== Protein composition of purified Melbournevirus particles grown in Acanthamoeba castellanii [1-182 of 364] ==

Melbournevirus is a giant DNA virus of the family Marseilleviridae that replicates in cytoplasmic viral factories inside the amoeba Acanthamoeba castellanii and is released into the culture fluid. Virions were collected from the fluid of infected amoeba cultures, purified on a sucrose density gradient, lysed and digested for shotgun proteomics. Marseilleviridae particles package their genome with virus-encoded histone doublet proteins and carry no viral transcription machinery. Most of the roughly 400 viral genes encode proteins of unknown function.

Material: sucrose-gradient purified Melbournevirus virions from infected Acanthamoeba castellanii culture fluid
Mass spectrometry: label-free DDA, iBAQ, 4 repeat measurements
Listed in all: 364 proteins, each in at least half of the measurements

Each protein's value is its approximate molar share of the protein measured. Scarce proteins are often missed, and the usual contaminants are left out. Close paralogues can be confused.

Rank	Gene	Accession	Description	Organism	Abundance (ppm)	Seen in
1	MEL_236	A0A097I1Z4	Uncharacterized protein	Melbournevirus	140000	4/4
2	MEL_305	A0A097I267	Major capsid protein	Melbournevirus	130000	4/4
3	MEL_368	A0A097I2D0	Histone doublet H4-H3	Melbournevirus	130000	4/4
4	MEL_274	A0A097I230	Uncharacterized protein	Melbournevirus	100000	4/4
5	MEL_369	A0A097I2B5	Histone doublet H2B-H2A	Melbournevirus	90000	4/4
6	MEL_234	A0A097I1Z3	Uncharacterized protein	Melbournevirus	39000	4/4
7	MEL_342b	A0A161I9J6	Uncharacterized protein	Melbournevirus	37000	4/4
8	MEL_280	A0A097I239	Uncharacterized protein	Melbournevirus	26000	4/4
9	MEL_282b	A0A167X3W7	Transmembrane domain-containing protein	Melbournevirus	25000	4/4
10	MEL_207	A0A097I1V4	Thioredoxin	Melbournevirus	18000	4/4
11	MEL_358	A0A097I2B9	Uncharacterized protein	Melbournevirus	18000	4/4
12	MEL_061	A0A097I1F5	Uncharacterized protein	Melbournevirus	14000	4/4
13	MEL_020	A0A097I1C7	Uncharacterized protein	Melbournevirus	13000	4/4
14	MEL_202	A0A097I1U9	Uncharacterized protein	Melbournevirus	12000	4/4
15	MEL_200	A0A097I1V1	Transmembrane domain-containing protein	Melbournevirus	11000	4/4
16	MEL_331	A0A097I295	Uncharacterized protein	Melbournevirus	9400	4/4
17	MEL_260	A0A097I218	Uncharacterized protein	Melbournevirus	8500	4/4
18	MEL_181	A0A097I1T9	ATP-dependent helicase	Melbournevirus	7700	4/4
19	MEL_168	A0A097I1R7	Lipase	Melbournevirus	6900	4/4
20	MEL_269	A0A097I224	Transmembrane domain-containing protein	Melbournevirus	6600	4/4
21	MEL_196	A0A097I1V2	Uncharacterized protein	Melbournevirus	6400	4/4
22	MEL_223b	A0A161I3U4	Membrane protein	Melbournevirus	6200	4/4
23	MEL_338	A0A097I297	2C_adapt domain-containing protein	Melbournevirus	6200	4/4
24	MEL_247	A0A097I1Z2	Papain-like cysteine protease	Melbournevirus	6000	4/4
25	MEL_065	A0A097I1H0	Uncharacterized protein	Melbournevirus	5600	4/4
26	MEL_183	A0A097I1T3	Transmembrane domain-containing protein	Melbournevirus	5300	4/4
27	MEL_360	A0A097I2C3	AAA-family ATPase	Melbournevirus	5200	4/4
28	MEL_275	A0A097I233	Uncharacterized protein	Melbournevirus	4900	4/4
29	MEL_244	A0A097I203	Uncharacterized protein	Melbournevirus	4600	4/4
30	MEL_354	A0A097I2A1	Transmembrane domain-containing protein	Melbournevirus	4400	4/4
31	MEL_185	A0A097I1T5	Uncharacterized protein	Melbournevirus	4400	4/4
32	MEL_231	A0A097I1Y8	Uncharacterized protein	Melbournevirus	3800	4/4
33	MEL_380	A0A097I2E6	Serine/threonine protein kinase	Melbournevirus	3500	4/4
34	MEL_097	A0A097I1J8	Uncharacterized protein	Melbournevirus	3200	4/4
35	MEL_149	A0A097I1R9	Histone doublet miniH2B-H2A	Melbournevirus	3100	4/4
36	MEL_371	A0A097I2D7	Uncharacterized protein	Melbournevirus	3100	4/4
37	MEL_089	A0A097I1J3	Uncharacterized protein	Melbournevirus	3000	4/4
38	MEL_301	A0A097I263	Transmembrane domain-containing protein	Melbournevirus	2800	4/4
39	MEL_211	A0A097I1W7	Transmembrane domain-containing protein	Melbournevirus	2700	4/4
40	MEL_052	A0A097I1F1	Uncharacterized protein	Melbournevirus	2700	4/4
41	MEL_385b	A0A161I3V7	Uncharacterized protein	Melbournevirus	2700	4/4
42	MEL_276	A0A097I236	Transmembrane domain-containing protein	Melbournevirus	2700	4/4
43	MEL_365b	A0A167X410	Uncharacterized protein	Melbournevirus	2600	4/4
44	MEL_213b	A0A167X3J7	Uncharacterized protein	Melbournevirus	2500	4/4
45	MEL_219	A0A097I1Y1	Ribonuclease III	Melbournevirus	2500	4/4
46	MEL_228	A0A097I1Y0	Transmembrane domain-containing protein	Melbournevirus	2400	4/4
47	MEL_256	A0A097I215	Uncharacterized protein	Melbournevirus	2100	4/4
48	MEL_177	A0A097I1S4	Uncharacterized protein	Melbournevirus	2100	4/4
49	MEL_292	A0A097I232	Ankyrin repeat-containing protein	Melbournevirus	2100	4/4
50	MEL_235	A0A097I1Y9	Serine/threonine protein kinase	Melbournevirus	2100	4/4
51	MEL_352	A0A097I288	Galactose binding lectin domain-containing protein	Melbournevirus	2000	4/4
52	MEL_215	A0A097I1W6	Uncharacterized protein	Melbournevirus	1900	4/4
53	MEL_216	A0A097I1X2	Helicase	Melbournevirus	1900	4/4
54	MEL_232	A0A097I1X9	Uncharacterized protein	Melbournevirus	1800	4/4
55	MEL_341	A0A097I2A5	Uncharacterized protein	Melbournevirus	1800	4/4
56	MEL_231c	A0A167X3R4	Uncharacterized protein	Melbournevirus	1700	4/4
57	MEL_284	A0A097I238	Ankyrin repeat-containing protein	Melbournevirus	1700	4/4
58	MEL_241	A0A097I1Z9	Uncharacterized protein	Melbournevirus	1700	4/4
59	MEL_278	A0A097I234	Sulfhydryl oxidase	Melbournevirus	1600	4/4
60	MEL_066	A0A097I1G1	Uncharacterized protein	Melbournevirus	1500	4/4
61	MEL_387	A0A097I2C1	Uncharacterized protein	Melbournevirus	1500	4/4
62	MEL_098	A0A097I1K0	Uncharacterized protein	Melbournevirus	1500	4/4
63	MEL_214	A0A097I1X6	Uncharacterized protein	Melbournevirus	1400	4/4
64	MEL_398	A0A097I2G2	Glycosyltransferase domain-containing protein	Melbournevirus	1400	4/4
65	MEL_255	A0A097I211	Papain-like cysteine protease	Melbournevirus	1400	4/4
66	ACA1_105930	L8GMR7	Eukaryotic porin protein	Acanthamoeba castellanii	1400	4/4
67	MEL_297	A0A097I237	Uncharacterized protein	Melbournevirus	1100	4/4
68	MEL_294	A0A097I248	Thioredoxin	Melbournevirus	1100	4/4
69	MEL_282	A0A097I225	mRNA capping enzyme	Melbournevirus	990	4/4
70	MEL_249	A0A097I208	Metallopeptidase WLM	Melbournevirus	960	4/4
71	MEL_206	A0A097I1W2	Uncharacterized protein	Melbournevirus	820	4/4
72	MEL_085	A0A097I1J0	Amine oxidase	Melbournevirus	800	4/4
73	MEL_146	A0A097I1P9	Glycosyltransferase	Melbournevirus	790	4/4
74	MEL_173	A0A097I1S2	Transmembrane domain-containing protein	Melbournevirus	730	4/4
75	ACA1_099260	L8H730	G domain-containing protein	Acanthamoeba castellanii	690	4/4
76	MEL_055	A0A097I1G3	Uncharacterized protein	Melbournevirus	620	4/4
77	MEL_397	A0A097I2C8	Uncharacterized protein	Melbournevirus	580	4/4
78	MEL_245	A0A097I201	Transmembrane domain-containing protein	Melbournevirus	570	4/4
79	MEL_373	A0A097I2D6	Transmembrane domain-containing protein	Melbournevirus	500	4/4
80	MEL_296	A0A097I258	Inactivated thioredoxin/glutaredoxin	Melbournevirus	480	4/4
81	MEL_290	A0A097I250	Glycosyltransferase	Melbournevirus	480	4/4
82	MEL_129b	A0A161I1D6	Uncharacterized protein	Melbournevirus	440	4/4
83	MEL_246	A0A097I204	Conserved putative membrane protein	Melbournevirus	420	4/4
84	MEL_064	A0A097I1H7	Uncharacterized protein	Melbournevirus	380	4/4
85	MEL_261	A0A097I221	SWIB-domain-containing protein	Melbournevirus	380	4/4
86	ACA1_023990	L8GI20	Uncharacterized protein	Acanthamoeba castellanii	370	4/4
87	MEL_221c	A0A167X3K6	Ubiquitin	Melbournevirus	360	4/4
88	MEL_096	A0A097I1K1	Uncharacterized protein	Melbournevirus	360	4/4
89	MEL_284b	A0A161I3U9	Transmembrane domain-containing protein	Melbournevirus	360	4/4
90	MEL_252	A0A097I1Z7	Uncharacterized protein	Melbournevirus	350	4/4
91	ACA1_128450	L8GUU6	ADP/ATP translocase	Acanthamoeba castellanii	330	4/4
92	MEL_281	A0A097I241	Thioredoxin	Melbournevirus	320	4/4
93	ACA1_036280	L8HCZ7	Actin-1, putative	Acanthamoeba castellanii	270	4/4
94	MEL_186	A0A097I1U4	Uncharacterized protein	Melbournevirus	260	4/4
95	MEL_199	A0A097I1W4	Class 3 lipase	Melbournevirus	260	4/4
96	ACA1_068730	L8HCL5	Ubiquitinfusion protein	Acanthamoeba castellanii	230	4/4
97	MEL_370	A0A097I2D5	Uncharacterized protein	Melbournevirus	200	4/4
98	MEL_259	A0A097I216	Transmembrane domain-containing protein	Melbournevirus	190	4/4
99	ACA1_207480	L8H0M4	Exported protein, putative	Acanthamoeba castellanii	170	4/4
100	MEL_025	A0A097I1D3	Peptidase	Melbournevirus	150	4/4
101	ACA1_374200	L8GHW5	C8 sterol isomerase	Acanthamoeba castellanii	150	4/4
102	MEL_109	A0A097I1M9	Dual specificity phosphatase	Melbournevirus	150	4/4
103	ACA1_125280	L8GNN8	LIM domain containing protein	Acanthamoeba castellanii	110	4/4
104	MEL_372	A0A097I2A7	Uncharacterized protein	Melbournevirus	100	4/4
105	MEL_309	A0A097I261	Zinc-ribbon-containing protein	Melbournevirus	97	4/4
106	MEL_133	A0A097I1N2	Uncharacterized protein	Melbournevirus	96	4/4
107	ACA1_070050	L8HCY9	Ras-related C3 botulinum toxin substrate 3 (Rho family, small GTP binding protein Rac3), putative	Acanthamoeba castellanii	95	4/4
108	MEL_332	A0A097I269	Transmembrane domain-containing protein	Melbournevirus	94	4/4
109	ACA1_031900	L8H409	Uncharacterized protein	Acanthamoeba castellanii	93	4/4
110	MEL_164	A0A097I1T2	Uncharacterized protein	Melbournevirus	84	3/4
111	ACA1_215900	L8GR43	RAP1A, member of RAS oncogene family	Acanthamoeba castellanii	82	4/4
112	ACA1_144200	L8HET7	PH domain containing protein	Acanthamoeba castellanii	81	4/4
113	MEL_286	A0A097I246	Zinc finger protein	Melbournevirus	77	4/4
114	ACA1_269810	L8H225	Tyrosine-protein kinase ephrin type A/B receptor-like domain-containing protein	Acanthamoeba castellanii	76	4/4
115	ACA1_045310	L8GZS5	small monomeric GTPase	Acanthamoeba castellanii	76	4/4
116	ACA1_071990	L8HED5	C2 domain containing protein	Acanthamoeba castellanii	74	4/4
117	MEL_197	A0A097I1U2	Uncharacterized protein	Melbournevirus	72	4/4
118	MEL_268	A0A097I222	Transmembrane domain-containing protein	Melbournevirus	70	4/4
119	MEL_323b	A0A097I275	Uncharacterized protein	Melbournevirus	67	4/4
120	MEL_243	A0A097I1Z5	Uncharacterized protein	Melbournevirus	67	4/4
121	ACA1_265580	L8H3N8	Superoxide dismutase	Acanthamoeba castellanii	65	4/4
122	MEL_201	A0A097I1V7	Uncharacterized protein	Melbournevirus	64	4/4
123	MEL_193	A0A097I1U0	Uncharacterized protein	Melbournevirus	64	4/4
124	ACA1_183230	L8H776	HTH cro/C1-type domain-containing protein	Acanthamoeba castellanii	63	4/4
125	ACA1_296340	L8HMC3	Actophorin, putative	Acanthamoeba castellanii	61	4/4
126	ACA1_087580	L8GWW6	Small conserved protein	Acanthamoeba castellanii	60	3/4
127	ACA1_119270	L8HJ94	Raclike protein	Acanthamoeba castellanii	51	4/4
128	ACA1_200430	L8H5K2	Elongation factor 1-alpha, putative	Acanthamoeba castellanii	50	4/4
129	ACA1_265870	L8HII7	Histone H4	Acanthamoeba castellanii	50	4/4
130	MEL_041	A0A097I1D6	Peptidase	Melbournevirus	47	4/4
131	ACA1_234340	L8H3J5	ubiquitinyl hydrolase 1	Acanthamoeba castellanii	47	4/4
132	MEL_306	A0A097I268	Uncharacterized protein	Melbournevirus	42	4/4
133	ACA1_260120	L8GG08	Actin bundling protein	Acanthamoeba castellanii	42	4/4
134	MEL_108	A0A097I1K8	Uncharacterized protein	Melbournevirus	41	3/4
135	MEL_188	A0A097I1T8	Uncharacterized protein	Melbournevirus	41	4/4
136	MEL_056	A0A097I1F0	Peptidase	Melbournevirus	39	4/4
137	MEL_016	A0A097I1B0	Site-specific DNA-methyltransferase (adenine-specific)	Melbournevirus	38	4/4
138	ACA1_275830	L8GQE7	Vacuolar protein 8	Acanthamoeba castellanii	37	4/4
139	MEL_233	A0A097I1Y5	Uncharacterized protein	Melbournevirus	36	4/4
140	MEL_273	A0A097I227	eIF5 domain-containing protein	Melbournevirus	35	4/4
141	ACA1_376480	L8HGB4	RabE family small GTPase	Acanthamoeba castellanii	34	3/4
142	MEL_184	A0A097I1V0	RING finger domain-containing protein	Melbournevirus	31	4/4
143	ACA1_277750	L8H8P6	small monomeric GTPase	Acanthamoeba castellanii	30	4/4
144	MEL_287	A0A097I229	Uncharacterized protein	Melbournevirus	28	4/4
145	ACA1_218640	L8GQE5	Nucleoside diphosphate kinase	Acanthamoeba castellanii	27	4/4
146	ACA1_164740	L8GSP2	Uncharacterized protein	Acanthamoeba castellanii	27	4/4
147	ACA1_109090	L8GD80	Prokumamolisin, putative	Acanthamoeba castellanii	27	4/4
148	ACA1_099250	L8H5M7	Uncharacterized protein	Acanthamoeba castellanii	26	4/4
149	ACA1_173660	L8HJ51	Aspartic proteinase	Acanthamoeba castellanii	26	4/4
150	ACA1_351920	L8GE58	von Willebrand factor type A domain containing protein	Acanthamoeba castellanii	26	4/4
151	MEL_172	A0A097I1R8	Zinc finger protein	Melbournevirus	25	4/4
152	ACA1_396540	L8HDK5	Actinrelated protein 3, putative	Acanthamoeba castellanii	25	4/4
153	ACA1_025690	L8GIQ2	rRNA 2'-O-methyltransferase fibrillarin	Acanthamoeba castellanii	25	4/4
154	MEL_192	A0A097I1T7	Uncharacterized protein	Melbournevirus	25	4/4
155	ACA1_113820	L8H6F0	ABC2 type transporter superfamily protein	Acanthamoeba castellanii	24	4/4
156	ACA1_025730	L8GG53	Longin domain-containing protein	Acanthamoeba castellanii	24	4/4
157	ATP1	Q37380	ATP synthase subunit alpha, mitochondrial	Acanthamoeba castellanii	24	4/4
158	ACA1_236340	L8H3R9	Uncharacterized protein	Acanthamoeba castellanii	23	4/4
159	ACA1_323420	L8H326	Uncharacterized protein	Acanthamoeba castellanii	23	4/4
160	ACA1_379440	L8GS60	Uncharacterized protein	Acanthamoeba castellanii	23	4/4
161	MEL_102	A0A097I1K2	Uncharacterized protein	Melbournevirus	23	4/4
162	ACA1_086290	L8HI75	Uncharacterized protein	Acanthamoeba castellanii	22	4/4
163	ACA1_222700	L8GS49	Peptidase S8 and S53 subtilisin kexin sedolisin, putative	Acanthamoeba castellanii	21	4/4
164	ACA1_367940	L8GXZ0	ATP synthase subunit beta	Acanthamoeba castellanii	20	4/4
165	ACA1_173800	L8HHN8	Mitochondrial phosphate transporter, putative	Acanthamoeba castellanii	19	4/4
166	ACA1_113710	L8H4B9	SH3 domain containing protein	Acanthamoeba castellanii	19	4/4
167	ACA1_387860	L8GG56	High molecular weight heat shock protein	Acanthamoeba castellanii	18	4/4
168	ACA1_183560	L8H8C7	peptidylprolyl isomerase	Acanthamoeba castellanii	18	3/4
169	ACA1_296910	L8HK40	mitochondrial processing peptidase	Acanthamoeba castellanii	18	4/4
170	MEL_359	A0A097I2A6	Helicase	Melbournevirus	18	4/4
171	ACA1_173990	L8HK22	Serine/threonine-protein phosphatase	Acanthamoeba castellanii	18	4/4
172	MEL_402	A0A097I2D4	Uncharacterized protein	Melbournevirus	17	3/4
173	ACA1_328640	L8GQ86	Sec1 family protein	Acanthamoeba castellanii	17	4/4
174	ACA1_143780	L8HH27	FGGAP repeat domain containing protein	Acanthamoeba castellanii	17	4/4
175	MEL_104	A0A097I1M5	Uncharacterized protein	Melbournevirus	17	3/4
176	ACA1_326130	L8HG55	Ras subfamily protein	Acanthamoeba castellanii	16	4/4
177	ACA1_400190	L8GGH2	EF hand domain containing protein	Acanthamoeba castellanii	16	4/4
178	MEL_374	A0A097I2C0	Uncharacterized protein	Melbournevirus	16	3/4
179	MEL_355	A0A097I2B8	Uracil-DNA glycosylase	Melbournevirus	16	4/4
180	MEL_238	A0A097I1Z0	CAP_C domain-containing protein	Melbournevirus	16	4/4
181	ACA1_035360	L8HCV2	Coactosin	Acanthamoeba castellanii	16	4/4
182	MEL_070	A0A097I1H5	Uncharacterized protein	Melbournevirus	16	4/4

The major capsid protein and the uncharacterized MEL_236 rank at the top together with the histone doublets H4-H3 and H2B-H2A and the uncharacterized MEL_274, which fits a particle built from a large icosahedral shell around a histone-packaged genome. Many of the abundant viral proteins are uncharacterized or predicted membrane proteins, in keeping with the internal lipid membrane of these virions. Amoeba host proteins account for many of the identifications but are detected only at very low levels, so they are likely minor carry-over or proteins taken into the particle. Values are molar shares of total identified protein, not absolute amounts. The four replicates are technical repeats of a single virion preparation.